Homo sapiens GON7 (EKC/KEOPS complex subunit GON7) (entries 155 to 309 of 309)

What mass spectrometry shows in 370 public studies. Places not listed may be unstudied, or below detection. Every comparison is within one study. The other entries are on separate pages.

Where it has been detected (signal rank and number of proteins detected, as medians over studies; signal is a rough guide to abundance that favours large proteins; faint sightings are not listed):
  OCI-AML3 cells | #2900 of 4300 (1 study)
  kidney tubulointerstitium | #3600 of 6800 (1 study)
  Caco-2 cells (Homo sapiens with Severe acute respiratory syndrome coronavirus 2) | #3100 of 4900 (1 study)
  brain endothelial cells | #4100 of 8500 (1 study)
  SW1463 cells | #4100 of 8600 (1 study)
  MOLT-4 cells | #3300 of 5600 (2 studies, 3200 to 3400)
  WM239A cells | #3800 of 7200 (1 study)
  naive T cells | #3300 of 5400 (1 study)
  HUVEC | #4100 of 8500 (3 studies, 3700 to 5100)
  SKOV3-IP1 cells | #3500 of 6300 (1 study)
  A549-ACE2 cells (Homo sapiens with Severe acute respiratory syndrome coronavirus 2) | #3300 of 5400 (2 studies)
  liver endothelial cells | #4100 of 8400 (1 study)
  HT-29 cells | #4300 of 9100 (3 studies, 3500 to 4300)
  RKO cells | #3700 of 6600 (4 studies, 1800 to 4900)
  T24 cells | #4000 of 7700 (2 studies, 3800 to 4100)
  blood outgrowth endothelial cells | #4100 of 8300 (1 study)
  THP-1 macrophages | #3300 of 5200 (4 studies, 1600 to 3800)
  U2OS cells | #3700 of 6500 (8 studies, middle half 3200 to 4100)
  keratinocytes | #3000 of 4300 (1 study)
  A549-ACE2 cells (Homo sapiens with Severe acute respiratory syndrome-related coronavirus) | #3100 of 4800 (1 study)
  HK-2 cells (Homo sapiens with Severe acute respiratory syndrome coronavirus 2) | #3000 of 4300 (1 study)
  HEL cells | #3400 of 5500 (1 study)
  tonsil | #3200 of 5000 (1 study)
  A549 cells | #3900 of 7400 (12 studies, middle half 3100 to 4500)
  lung adenocarcinoma cells | #3900 of 7100 (2 studies, 2900 to 4800)
  cervical squamous cell carcinoma cells | #3700 of 6300 (1 study)
  AML blasts | #3300 of 5000 (1 study)
  NCI-H660 cells | #4500 of 9500 (1 study)
  H4 cells | #3300 of 5100 (1 study)
  U-937 cells | #3500 of 5800 (5 studies, 1100 to 4200)
  HPAC cells | #3600 of 6100 (1 study)
  H441 cells | #3400 of 5400 (2 studies, 1600 to 5300)
  neurons | #3500 of 5800 (1 study)
  MDA-MB-231 cells | #3700 of 6200 (5 studies, 1500 to 4300)
  OV81.2 cells | #4000 of 7200 (1 study)
  GP2d cells | #3700 of 6200 (1 study)
  SH-SY5Y cells | #4000 of 7300 (8 studies, middle half 3400 to 4500)
  A549-ACE2 cells | #3500 of 5400 (2 studies, 3300 to 3600)
  umbilical vein endothelial cells | #3600 of 5900 (2 studies, 3200 to 4100)
  liver | #4000 of 7000 (3 studies, 2700 to 5400)
  U-87 MG cells | #4100 of 7400 (1 study)
  A549 cells (Homo sapiens with Human adenovirus C serotype 5) | #3600 of 5600 (1 study)
  double-positive cells | #3600 of 5800 (1 study)
  NT2 cells | #3700 of 6100 (2 studies, 880 to 6600)
  gingival fibroblasts (Homo sapiens with Human alphaherpesvirus 1) | #3500 of 5200 (1 study)
  HaCaT cells | #4400 of 8400 (3 studies, 2300 to 5600)
  CD34+ hematopoietic stem/progenitor cells | #4000 of 7000 (1 study)
  right atrium | #3500 of 5200 (2 studies, 3400 to 3600)
  Mono-Mac-6 cells | #3800 of 6000 (1 study)
  MD55A3 cells | #4300 of 7700 (1 study)
  pancreatic cancer cells | #3900 of 6300 (1 study)
  A549 cells (Homo sapiens with Simian adenovirus Y25 with Severe acute respiratory syndrome coronavirus 2) | #3900 of 6400 (1 study)
  JeKo-1 cells | #3700 of 5500 (1 study)
  intestinal epithelial cell monolayers | #3600 of 5500 (1 study)
  NT2-D1 cells | #3500 of 5000 (1 study)
  iPSC-derived microglia | #4000 of 6500 (1 study)
  LM3 cells | #3600 of 5300 (1 study)
  MM6 cells | #3900 of 5900 (1 study)
  BJ-5ta cells | #4100 of 6400 (1 study)
  KBM-7 cells | #4500 of 7500 (1 study)
  Huh7 cells | #4900 of 9000 (4 studies, 4500 to 5400)
  AGS cells | #4200 of 6500 (2 studies, 3600 to 4800)
  NCI-H2030 cells | #4600 of 7900 (1 study)
  pluripotent stem cells | #3900 of 5600 (1 study)
  Ewing sarcoma cells | #4500 of 7300 (1 study)
  EOL-1 cells | #4000 of 5900 (1 study)
  GAMG cells | #4300 of 6600 (1 study)
  MCF10A cells | #4900 of 8400 (2 studies, 4100 to 5600)
  HT-1080 cells | #5000 of 8900 (1 study)
  medulloblastoma | #4700 of 7700 (2 studies, 3700 to 5700)
  HepG2 cells | #4400 of 6700 (5 studies, 2200 to 5600)
  GSC456 glioblastoma stem cells | #4500 of 7000 (1 study)
  patient-derived tumoroids | #4400 of 6600 (1 study)
  cancer cell lines | #4500 of 6900 (2 studies, 4100 to 4800)
  A-498 cells | #4700 of 7400 (1 study)
  enteroids | #4400 of 6300 (1 study)
  colon organoids | #4800 of 7400 (1 study)
  EA.hy926 cells | #5000 of 7900 (2 studies, 3900 to 6100)
  melanoma cells | #4900 of 7400 (1 study)
  SUM159PT cells | #4800 of 7200 (1 study)
  JJN-3 cells | #5200 of 8400 (1 study)
  fibroblasts | #4900 of 7300 (1 study)
  NCI-H929 cells | #5300 of 8500 (1 study)
  fibroblasts (Homo sapiens with Murine respirovirus) | #5000 of 7300 (1 study)
  lentoid bodies | #5400 of 8700 (1 study)
  iPSC-derived neuronal cells | #5100 of 7600 (1 study)
  renal proximal tubular epithelial cells | #5100 of 7500 (1 study)
  NALM-6 cells | #5300 of 8100 (1 study)
  cultured cancer cells | #5400 of 8300 (1 study)
  renal proximal tubular epithelial cells (Homo sapiens with BK polyomavirus) | #5200 of 7500 (1 study)
  induced pluripotent stem cells | #5300 of 7900 (3 studies, 3900 to 6200)
  LS1034 cells | #5500 of 7900 (1 study)
  ARPE-19 cells | #5700 of 8300 (1 study)
  medulloblastoma tumor | #5800 of 8300 (1 study)
  LS180 cells | #7000 of 11000 (1 study)

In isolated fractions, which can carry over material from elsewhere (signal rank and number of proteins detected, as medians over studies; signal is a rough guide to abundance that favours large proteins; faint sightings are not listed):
  retina, RIPA buffer extract | #640 of 4600 (1 study)
  hippocampus, lysis buffer extract | #960 of 4300 (1 study)
  retina, lysis buffer extract | #1000 of 4400 (1 study)
  hippocampus, RIPA buffer extract | #1200 of 4200 (1 study)

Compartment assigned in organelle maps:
  cytosol (UniProt gives nucleus) | U2OS cells, Flp-In 293 cells, HEK293 cells, iPSC-CMs, A549 cells
  nucleus | NCI-H1975 cells, NCI-H2009 cells, NCI-H727 cells

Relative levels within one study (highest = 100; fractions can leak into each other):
  haematopoietic and lymphoid cancer cell lines 100, prostate cancer cell lines 50, bone cancer cell lines 48, large intestine cancer cell lines 46, down to upper aerodigestive tract cancer cell lines 13
  LCC2 cells 100, SK-BR-3 cells 81, MCF7 cells 81, HCC1954 cells 76, down to HCC1569 cells 50
  SH-4 cells 100, SK-MEL-3 cells 63, G-361 cells 62, RPMI-7951 cells 61, down to SK-MEL-1 cells 44
  PEER cells 100, BE-13 cells 90, Kasumi-10 cells 86, MOLT-14 cells 83, down to Kasumi-2 cells 44
  Jurkat cells 100, SK-N-AS cells 64, HEK293T cells 59, CAL-33 cells 37
  HLE cells 100, SNU-387 cells 58, PH5CH hepatocytes 57, HLF cells 31, down to HuH-6 cells 9
  AsPC-1 cells 100, MIA PaCa-2 cells 75, PANC-1 cells 64, HPAC cells 62, down to Panc 10.05 cells 1
  HLE cells 100, SNU-387 cells 58, PH5CH cells 57, PH5CM-LTb1 cells 48, down to Huh-6 cells 9

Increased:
  nsp15 K290A EndoU mutant vs wild-type SARS-CoV-2 (72 h) [human stem cell-derived lung alveolar type II epithelial cells]: 2.1-fold (n=3)
  triple-negative breast tumor vs matched adjacent non-tumor tissue [surgically resected breast tissue from patients with triple-negative breast cancer]: 1.8-fold (n=9)
  embryoid body differentiation vs undifferentiated stem cells [embryoid bodies differentiated from human HS980 embryonic stem cells vs human HS980 embryonic stem cells]: 1.3-fold (n=3)
  chronic heat stress 39 °C for 1 day vs 37 °C, Hsp90α knockout [human HEK293T cells]: 2.1-fold (n=3)
  chronic heat stress 39 °C for 4 days vs 37 °C, Hsp90α knockout [human HEK293T cells]: 2-fold (n=3)
  chronic heat stress 39 °C for 4 days vs 37 °C, Hsp90β knockout [human HEK293T cells]: 2.5-fold (n=3)
  abasic-modified miR-34a vs negative control siRNA [human HEK293T cells]: 1.4-fold (n=5)
  day 7 of neuronal induction vs undifferentiated iPSCs [human iPSC-derived cells carrying doxycycline-inducible NGN2, cultured feeder-free]: 2.9-fold (n=3)
  differentiation day 1 (24 h) vs proliferating myoblasts (day -1) [immortalized human KM155C25 skeletal muscle satellite cells]: 1.3-fold (n=3)
  differentiation day 4 (96 h) vs proliferating myoblasts (day -1) [immortalized human KM155C25 skeletal muscle satellite cells]: 1.3-fold (n=3)
  long-term estrogen-deprived (LTED) vs parental, both serum-starved and unstimulated [human MCF7 breast cancer cells]: 1.9-fold (n=3)
  long-term estrogen-deprived (LTED) cells in their own estrogen-free medium vs parental cells in normal medium [human MCF7 breast cancer cells]: 1.9-fold (n=3)
  MZ1-resistant vs parental [human SUM159 breast cancer cells]: 1.8-fold (n=4)

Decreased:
  gemcitabine (20 nM, 24 h) vs untreated [human A375 melanoma cells]: 1.8-fold (n=3)
  adrenocortical tumour vs normal adrenal tissue [adrenal gland tissue from children]: 1.8-fold (n=32)
  HSV-1 infection 72 h vs 0 h [human gingival fibroblasts cultured in vitro]: 1.6-fold (n=3)
  ATP5MG-tFT vs ILE-Deg-tFT expression [human HEK293 Flp-In T-REx cells]: quantified only in ILE-Deg-tFT (n=4)
  HA-tagged Orf9b expression vs mock, in TOM70 knockdown cells [human HEK293 cells grown on galactose medium]: quantified only in KD mock (n=4)
  MG132 vs DMSO in complete medium [human HEK293T cells]: 2.2-fold (n=4)
  MLN4924 vs DMSO in complete medium [human HEK293T cells]: 1.5-fold (n=4)
  MG132 vs DMSO in cysteine-free medium [human HEK293T cells]: 3-fold (n=4)
  narciclasine (24 h) vs DMSO [human HMC3 microglial cells]: 1.7-fold (n=3)
  Torin2 (24 h) vs DMSO [human HMC3 microglial cells]: 2.5-fold (n=3)
  10 µM DUBTAC A1 (48 h) vs DMSO [human Huh7 cells]: 1.8-fold (n=3)
  day 1 vs day 0 of doxycycline-induced NGN3 differentiation [human NGN3-inducible iPSC-derived neurons (NGN3m line) differentiated in culture]: 1.7-fold (n=3)
  day 5 vs day 0 of doxycycline-induced NGN3 differentiation [human NGN3-inducible iPSC-derived neurons (NGN3m line) differentiated in culture]: 1.7-fold (n=3)
  day 5 vs day 3 of doxycycline-induced NGN3 differentiation [human NGN3-inducible iPSC-derived neurons (NGN3m line) differentiated in culture]: 1.6-fold (n=3)
  day 11 of differentiation vs day 0 iPSCs [human Ff-I01 iPSCs differentiated into hepatocyte-like cells in 2D culture]: 1.6-fold (n=3)
  day 13 of differentiation vs day 0 iPSCs [human Ff-I01 iPSCs differentiated into hepatocyte-like cells in 2D culture]: 2.1-fold (n=3)
  day 17 of differentiation vs day 0 iPSCs [human Ff-I01 iPSCs differentiated into hepatocyte-like cells in 2D culture]: 3.8-fold (n=2)
  day 21 of differentiation vs day 0 iPSCs [human Ff-I01 iPSCs differentiated into hepatocyte-like cells in 2D culture]: 1.5-fold (n=3)
  classical Hodgkin lymphoma cells vs small lymphocytic lymphoma cells [laser-microdissected cells from FFPE lymph node tissue of a patient with composite lymphoma]: 2.6-fold (n=4, technical repeats)
  long-term zinc treatment vs untreated [human PC-3 prostate cancer cells]: 2.1-fold (n=3)
  day 8 vs day 0 of neuronal induction, 3D culture [human ReNcell neural stem cells differentiated into neurons]: 2-fold (n=2)
  day 18 vs day 0 of neuronal induction, 3D culture [human ReNcell neural stem cells differentiated into neurons]: 2.4-fold (n=2)
  DOT1L inhibitor plus EZH2 inhibitor vs DMSO [human SU-DHL-6 diffuse large B cell lymphoma cells]: 1.7-fold (n=4)
  Pladienolide B (1.5 nM, 48 h) vs untreated [human SW620 colorectal adenocarcinoma cells]: 1.8-fold (n=3)
  TA shRNA knockdown vs no knockdown, both with doxycycline for 9 days [human WaGa Merkel cell carcinoma cells]: 1.5-fold (n=3)

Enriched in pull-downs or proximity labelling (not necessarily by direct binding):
  PIH1D1 BioID vs EGFP BioID, with FBS [streptavidin pull-downs of BioID-labelled proteins from human Flp-In T-REx 293 cells]: quantified only in PIH1D1 FBS (n=3)
  PIH1D1 BioID vs EGFP BioID, starvation [streptavidin pull-downs of BioID-labelled proteins from human Flp-In T-REx 293 cells]: quantified only in PIH1D1 starved (n=3)

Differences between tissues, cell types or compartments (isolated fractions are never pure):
  nucleus vs cytosol, resting cells [Homo sapiens CD4+ T cells]: 2.7-fold lower (n=3)
  membrane/organelle fraction vs cytosol, resting cells [Homo sapiens CD4+ T cells]: 2.2-fold lower (n=3)
  HepG2 cells vs PH5CH hepatocytes [Homo sapiens]: 3.9-fold lower (n=3)
  SCC-25 cells vs HSC-6 cells [Homo sapiens]: 12-fold higher (n=3)

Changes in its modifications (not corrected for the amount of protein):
  K94 acetylation (Q9BXV9): HDAC3 knockout with catalytically inactive HDAC3 vs wild type [human HAP1 cells]: 1.6-fold lower (n=3)
  S20 phosphorylation (Q9BXV9): 10% serum (10 min) vs untreated [human cardiac myocytes (HCM) in culture]: 4.7-fold lower (n=4)